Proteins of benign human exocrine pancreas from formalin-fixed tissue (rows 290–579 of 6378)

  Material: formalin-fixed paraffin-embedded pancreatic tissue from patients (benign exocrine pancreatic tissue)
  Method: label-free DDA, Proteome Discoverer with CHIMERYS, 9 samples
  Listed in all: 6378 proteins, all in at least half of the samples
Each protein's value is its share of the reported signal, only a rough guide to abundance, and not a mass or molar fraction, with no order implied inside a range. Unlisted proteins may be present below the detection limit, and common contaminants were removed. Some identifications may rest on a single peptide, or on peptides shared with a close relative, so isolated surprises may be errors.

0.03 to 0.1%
  A2M, Alpha-2-macroglobulin
  ABHD14B, Putative protein-lysine deacylase ABHD14B
  ACAA2, 3-ketoacyl-CoA thiolase, mitochondrial
  ACADM, Medium-chain specific acyl-CoA dehydrogenase, mitochondrial
  ACLY, ATP-citrate synthase
  ACSL3, Fatty acid CoA ligase Acsl3
  ACTR3, Actin-related protein 3
  ADH1B, All-trans-retinol dehydrogenase [NAD(+)] ADH1B
  ADH1C, Alcohol dehydrogenase 1C
  ADH5, Alcohol dehydrogenase class-3
  AGRN, Agrin
  AHCY, Adenosylhomocysteinase
  AHCYL1, S-adenosylhomocysteine hydrolase-like protein 1
  AIFM1, Apoptosis-inducing factor 1, mitochondrial
  AKR1A1, Aldo-keto reductase family 1 member A1
  AKR7A3, Aldo-keto reductase family 7 member A3
  ALDH18A1, Delta-1-pyrroline-5-carboxylate synthase
  ALDH2, Aldehyde dehydrogenase, mitochondrial
  ALDH7A1, Alpha-aminoadipic semialdehyde dehydrogenase
  ALDH9A1, 4-trimethylaminobutyraldehyde dehydrogenase
  ANPEP, Aminopeptidase N
  ANTXR1, Anthrax toxin receptor 1
  AOX1, Aldehyde oxidase
  AP1B1, AP-1 complex subunit beta-1
  ARF4, ADP-ribosylation factor 4
  ARFGAP2, ADP-ribosylation factor GTPase-activating protein 2
  ARHGDIA, Rho GDP-dissociation inhibitor 1
  ARPC2, Actin-related protein 2/3 complex subunit 2
  ATIC, Bifunctional purine biosynthesis protein ATIC
  ATP2A2, Sarcoplasmic/endoplasmic reticulum calcium ATPase 2
  ATP5F1C, ATP synthase F(1) complex subunit gamma, mitochondrial
  ATP5PB, ATP synthase peripheral stalk subunit b, mitochondrial
  ATP5PO, ATP synthase peripheral stalk subunit OSCP, mitochondrial
  ATP6V1A, V-type proton ATPase catalytic subunit A
  ATP6V1B2, V-type proton ATPase subunit B, brain isoform
  BCAP31, B-cell receptor-associated protein 31
  BCAT2, Branched-chain-amino-acid aminotransferase, mitochondrial
  CA1, Carbonic anhydrase 1
  CA2, Carbonic anhydrase 2
  CAP1, Adenylyl cyclase-associated protein 1
  CAPN1, Calpain-1 catalytic subunit
  CAPNS1, Calpain small subunit 1
  CAPZB, F-actin-capping protein subunit beta
  CAT, Catalase
  CCDC47, PAT complex subunit CCDC47
  CCT2, T-complex protein 1 subunit beta
  CCT3, T-complex protein 1 subunit gamma
  CCT5, T-complex protein 1 subunit epsilon
  CCT6A, T-complex protein 1 subunit zeta
  CCT7, T-complex protein 1 subunit eta
  CFL1, Cofilin-1
  CLIC1, Chloride intracellular channel protein 1
  CMPK1, UMP-CMP kinase
  COX4I1, Cytochrome c oxidase subunit 4 isoform 1, mitochondrial
  CPT2, Carnitine O-palmitoyltransferase 2, mitochondrial
  CRAT, Carnitine O-acetyltransferase
  CS, Citrate synthase, mitochondrial
  CTNNA1, Catenin alpha-1
  CTNND1, Catenin delta-1
  CYB5A, Cytochrome b5
  CYB5R3, NADH-cytochrome b5 reductase 3
  CYCS, Cytochrome c
  DDAH1, N(G),N(G)-dimethylarginine dimethylaminohydrolase 1
  DDB1, DNA damage-binding protein 1
  DDT, D-dopachrome decarboxylase
  DDX1, ATP-dependent RNA helicase DDX1
  DDX17, Probable ATP-dependent RNA helicase DDX17
  DDX3X, ATP-dependent RNA helicase DDX3X
  DECR1, 2,4-dienoyl-CoA reductase [(3E)-enoyl-CoA-producing], mitochondrial
  DLD, Dihydrolipoyl dehydrogenase, mitochondrial
  DLST, Dihydrolipoyllysine-residue succinyltransferase component of 2-oxoglutarate dehydrogenase complex, mitochondrial
  DNAJB11, DnaJ homolog subfamily B member 11
  DPP4, Dipeptidyl peptidase 4
  DPYSL2, Dihydropyrimidinase-related protein 2
  DPYSL3, Dihydropyrimidinase-related protein 3
  ECHS1, Enoyl-CoA hydratase, mitochondrial
  EEF1B2, Elongation factor 1-beta
  EHD2, EH domain-containing protein 2
  EIF3B, Eukaryotic translation initiation factor 3 subunit B
  EIF3C, Eukaryotic translation initiation factor 3 subunit C
  EIF3E, Eukaryotic translation initiation factor 3 subunit E
  EIF3L, Eukaryotic translation initiation factor 3 subunit L
  EIF4A2, Eukaryotic initiation factor 4A-II
  EIF4A3, Eukaryotic initiation factor 4A-III
  EIF4G1, Eukaryotic translation initiation factor 4 gamma 1
  ENPP1, Ectonucleotide pyrophosphatase/phosphodiesterase family member 1
  EPPK1, Epiplakin
  ERP44, Endoplasmic reticulum resident protein 44
  ETFA, Electron transfer flavoprotein subunit alpha, mitochondrial
  EZR, Ezrin
  FARSB, Phenylalanine--tRNA ligase beta subunit
  FAU, Ubiquitin-like FUBI-ribosomal protein eS30 fusion protein
  FBP1, Fructose-1,6-bisphosphatase 1
  FGA, Fibrinogen alpha chain
  FGB, Fibrinogen beta chain
  FGG, Fibrinogen gamma chain
  FH, Fumarate hydratase, mitochondrial
  FKBP3, Peptidyl-prolyl cis-trans isomerase FKBP3
  FTH1, Ferritin heavy chain
  FUBP1, Far upstream element-binding protein 1
  GLOD4, Glyoxalase domain-containing protein 4
  GMPPB, Mannose-1-phosphate guanylyltransferase catalytic subunit beta
  GNB1, Guanine nucleotide-binding protein G(I)/G(S)/G(T) subunit beta-1
  GSN, Gelsolin
  GSR, Glutathione reductase, mitochondrial
  H2AC21, Histone H2A type 2-B
  H2AZ1, Histone H2A.Z
  HIBCH, 3-hydroxyisobutyryl-CoA hydrolase, mitochondrial
  HK1, Hexokinase-1
  HNRNPD, Heterogeneous nuclear ribonucleoprotein D0
  HNRNPH1, Heterogeneous nuclear ribonucleoprotein H
  HP, Haptoglobin
  HPX, Hemopexin
  HSD17B10, 3-hydroxyacyl-CoA dehydrogenase type-2
  IARS1, Isoleucine--tRNA ligase, cytoplasmic
  IGHA1, Immunoglobulin heavy constant alpha 1
  IMMT, MICOS complex subunit MIC60
  KARS1, Lysine--tRNA ligase
  KHSRP, Far upstream element-binding protein 2
  KLK1, Kallikrein-1
  KPNB1, Importin subunit beta-1
  KRT7, Keratin, type II cytoskeletal 7
  LAMC1, Laminin subunit gamma-1
  LAP3, Cytosol aminopeptidase
  LARS1, Leucine--tRNA ligase, cytoplasmic
  LGALS1, Galectin-1
  LMAN2, Vesicular integral-membrane protein VIP36
  LMNB1, Lamin-B1
  LMNB2, Lamin-B2
  LRP1, Prolow-density lipoprotein receptor-related protein 1
  LTA4H, Leukotriene A-4 hydrolase
  LUM, Lumican
  MACROH2A1, Core histone macro-H2A.1
  MANF, Mesencephalic astrocyte-derived neurotrophic factor
  MAOA, Amine oxidase [flavin-containing] A
  MARS1, Methionine--tRNA ligase, cytoplasmic
  MATR3, Matrin-3
  MDH1, Malate dehydrogenase, cytoplasmic
  MOGS, Mannosyl-oligosaccharide glucosidase
  MVP, Major vault protein
  MYL9, Myosin regulatory light polypeptide 9
  MYO1C, Unconventional myosin-Ic
  NARS1, Asparagine--tRNA ligase, cytoplasmic
  NCLN, BOS complex subunit NCLN
  NDUFA9, NADH dehydrogenase [ubiquinone] 1 alpha subcomplex subunit 9, mitochondrial
  NDUFS1, NADH-ubiquinone oxidoreductase 75 kDa subunit, mitochondrial
  NIBAN2, Protein Niban 2
  NID1, Nidogen-1
  NNT, NAD(P) transhydrogenase, mitochondrial
  NOMO2, BOS complex subunit NOMO2
  NONO, Non-POU domain-containing octamer-binding protein
  NPEPPS, Puromycin-sensitive aminopeptidase
  NPM1, Nucleophosmin
  NSF, Vesicle-fusing ATPase
  NUMA1, Nuclear mitotic apparatus protein 1
  NXF1, Nuclear RNA export factor 1
  OGDH, 2-oxoglutarate dehydrogenase complex component E1
  P0DOX7, Immunoglobulin kappa light chain
  P0DOX8, Immunoglobulin lambda-1 light chain
  PABPC1, Polyadenylate-binding protein 1
  PARP1, Poly [ADP-ribose] polymerase 1
  PBLD, Phenazine biosynthesis-like domain-containing protein
  PDCD4, Programmed cell death protein 4
  PDCD6IP, Programmed cell death 6-interacting protein
  PDXK, Pyridoxal kinase
  PFKL, ATP-dependent 6-phosphofructokinase, liver type
  PGM3, Phosphoacetylglucosamine mutase
  PGRMC2, Membrane-associated progesterone receptor component 2
  PHB2, Prohibitin-2
  PLA2G1B, Phospholipase A2
  PLOD3, Multifunctional procollagen lysine hydroxylase and glycosyltransferase LH3
  PNLIPRP1, Inactive pancreatic lipase-related protein 1
  PPA1, Inorganic pyrophosphatase
  PPP2R1A, Serine/threonine-protein phosphatase 2A 65 kDa regulatory subunit A alpha isoform
  PRDX3, Thioredoxin-dependent peroxide reductase, mitochondrial
  PRKCSH, Glucosidase 2 subunit beta
  PRPF8, Pre-mRNA-processing-splicing factor 8
  PSMA1, Proteasome subunit alpha type-1
  PSMB6, Proteasome subunit beta type-6
  PSMD2, 26S proteasome non-ATPase regulatory subunit 2
  PSME2, Proteasome activator complex subunit 2
  PTBP1, Polypyrimidine tract-binding protein 1
  PYCR1, Pyrroline-5-carboxylate reductase 1, mitochondrial
  QARS1, Glutamine--tRNA ligase
  RAB11B, Ras-related protein Rab-11B
  RAB2A, Ras-related protein Rab-2A
  RAC1, Ras-related C3 botulinum toxin substrate 1
  RAN, GTP-binding nuclear protein Ran
  RARS1, Arginine--tRNA ligase, cytoplasmic
  RBP1, Retinol-binding protein 1
  RHOA, Transforming protein RhoA
  RNH1, Ribonuclease inhibitor
  RNPEP, Aminopeptidase B
  RPL11, Large ribosomal subunit protein uL5
  RPL19, Large ribosomal subunit protein eL19
  RPL24, Large ribosomal subunit protein eL24
  RPL29, Large ribosomal subunit protein eL29
  RPL30, Large ribosomal subunit protein eL30
  RPL36, Large ribosomal subunit protein eL36
  RPS10, Small ribosomal subunit protein eS10
  RPS15, Small ribosomal subunit protein uS19
  RPS17, Small ribosomal subunit protein eS17
  RPS23, Small ribosomal subunit protein uS12
  RPS24, Small ribosomal subunit protein eS24
  RPS25, Small ribosomal subunit protein eS25
  RPS26, Small ribosomal subunit protein eS26
  RPS27, Small ribosomal subunit protein eS27
  RPS28, Small ribosomal subunit protein eS28
  RTCB, RNA-splicing ligase RtcB homolog
  SDHA, Succinate dehydrogenase [ubiquinone] flavoprotein subunit, mitochondrial
  SEC11C, Signal peptidase complex catalytic subunit SEC11C
  SEC23B, Protein transport protein Sec23B
  SEC61B, Protein transport protein Sec61 subunit beta
  SELENBP1, Methanethiol oxidase
  SEPTIN11, Septin-11
  SERBP1, SERPINE1 mRNA-binding protein 1
  SERPINB6, Serpin B6
  SHMT2, Serine hydroxymethyltransferase, mitochondrial
  SNRNP200, U5 small nuclear ribonucleoprotein 200 kDa helicase
  SOD2, Superoxide dismutase [Mn], mitochondrial
  SORBS2, Sorbin and SH3 domain-containing protein 2
  SPCS2, Signal peptidase complex subunit 2
  SPR, Sepiapterin reductase
  SQOR, Sulfide:quinone oxidoreductase, mitochondrial
  SRP68, Signal recognition particle subunit SRP68
  SRPRA, Signal recognition particle receptor subunit alpha
  STIP1, Stress-induced-phosphoprotein 1
  SUCLG2, Succinate--CoA ligase [GDP-forming] subunit beta, mitochondrial
  SYNCRIP, Heterogeneous nuclear ribonucleoprotein Q
  SYNM, Synemin
  TAGLN, Transgelin
  TAGLN2, Transgelin-2
  TALDO1, Transaldolase
  TARS1, Threonine--tRNA ligase 1, cytoplasmic
  TMED10, Transmembrane emp24 domain-containing protein 10
  TMED2, Transmembrane emp24 domain-containing protein 2
  TMEM214, Transmembrane protein 214
  TMT1A, Thiol S-methyltransferase TMT1A
  TPM1, Tropomyosin alpha-1 chain
  TPSAB1, Tryptase alpha/beta-1
  TPT1, Translationally-controlled tumor protein
  TRAP1, Heat shock protein 75 kDa, mitochondrial
  TSPAN14, Tetraspanin-14
  TUBA1C, Tubulin alpha-1C chain
  TUBA4A, Tubulin alpha-4A chain
  TUBA4B, Tubulin-like protein alpha-4B
  TXNDC5, Thioredoxin domain-containing protein 5
  UBE2N, Ubiquitin-conjugating enzyme E2 N
  UFL1, E3 UFM1-protein ligase 1
  UFM1, Ubiquitin-fold modifier 1
  UGDH, UDP-glucose 6-dehydrogenase
  UGP2, UTP--glucose-1-phosphate uridylyltransferase
  UQCRC1, Cytochrome b-c1 complex subunit 1, mitochondrial
  USP14, Ubiquitin carboxyl-terminal hydrolase 14
  VAPA, Vesicle-associated membrane protein-associated protein A
  VDAC2, Non-selective voltage-gated ion channel VDAC2
  VPS35, Vacuolar protein sorting-associated protein 35
  XPNPEP1, Xaa-Pro aminopeptidase 1
  XRCC5, X-ray repair cross-complementing protein 5
  YWHAB, 14-3-3 protein beta/alpha
  YWHAG, 14-3-3 protein gamma
  YWHAQ, 14-3-3 protein theta
  YWHAZ, 14-3-3 protein zeta/delta

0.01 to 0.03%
  ACTR2, Actin-related protein 2
  ALDH1B1, Aldehyde dehydrogenase X, mitochondrial
  CAPN2, Calpain-2 catalytic subunit
  CHID1, Chitinase domain-containing protein 1
  COL18A1, Collagen alpha-1(XVIII) chain
  EPHX2, Bifunctional epoxide hydrolase 2
  ERO1A, ERO1-like protein alpha
  ILF2, Interleukin enhancer-binding factor 2
  KTN1, Kinectin
  LHPP, Phospholysine phosphohistidine inorganic pyrophosphate phosphatase
  MAT1A, S-adenosylmethionine synthase isoform type-1
  MCCC1, Methylcrotonoyl-CoA carboxylase subunit alpha, mitochondrial
  MIF, Macrophage migration inhibitory factor
  MYH11, Myosin-11
  NANS, N-acetylneuraminate-9-phosphate synthase
  PDHB, Pyruvate dehydrogenase E1 component subunit beta, mitochondrial
  PNP, Purine nucleoside phosphorylase
  PYGB, Glycogen phosphorylase, brain form
  RAB15, Ras-related protein Rab-15
  RPS29, Small ribosomal subunit protein uS14
  SEC24D, Protein transport protein Sec24D
  SEL1L, Protein sel-1 homolog 1
  SERPINA3, Alpha-1-antichymotrypsin
  TKFC, Triokinase/FMN cyclase
  TMED9, Transmembrane emp24 domain-containing protein 9
  TTR, Transthyretin
  WDR1, WD repeat-containing protein 1